## Vesicle-fusing ATPase (5571511) in Aedes aegypti [Q17KM8]

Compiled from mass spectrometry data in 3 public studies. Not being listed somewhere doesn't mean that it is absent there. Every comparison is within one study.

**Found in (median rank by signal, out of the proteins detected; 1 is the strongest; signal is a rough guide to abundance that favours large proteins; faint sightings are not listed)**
testis (Aedes aegypti with Wolbachia pipientis); rank 580 of 2400 (1 study)
midgut; rank 820 of 2900 (1 study)
Aag-2 cells; rank 690 of 1400 (1 study)
Aag-2 cells (Aedes aegypti with Chikungunya virus); rank 660 of 1300 (1 study)

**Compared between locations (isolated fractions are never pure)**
early embryo vs testis, in Aedes aegypti: quantified only in testis (n=3)